## Putative sugar nucleotide epimerase (BT_4493) in Bacteroides thetaiotaomicron

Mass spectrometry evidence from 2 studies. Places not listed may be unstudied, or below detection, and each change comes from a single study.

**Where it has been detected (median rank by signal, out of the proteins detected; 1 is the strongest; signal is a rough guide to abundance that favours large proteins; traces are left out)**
* cultured cells (Bacteroides thetaiotaomicron with Agathobacter rectalis) | #800 of 2000 (1 study)
* cultured cells | #1200 of 2100 (2 studies, 960 to 1400)

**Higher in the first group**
* BT1221 (G6PDH) deletion vs wild type, in whole cells of Bacteroides thetaiotaomicron VPI-5482: 4.1x (n=6)
* rokA (glucokinase) deletion vs wild type, in whole cells of Bacteroides thetaiotaomicron VPI-5482: 3.6x (n=5)

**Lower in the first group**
* ppGpp0 in rokA deletion vs rokA deletion alone, in whole cells of Bacteroides thetaiotaomicron VPI-5482: 2.6x (n=5)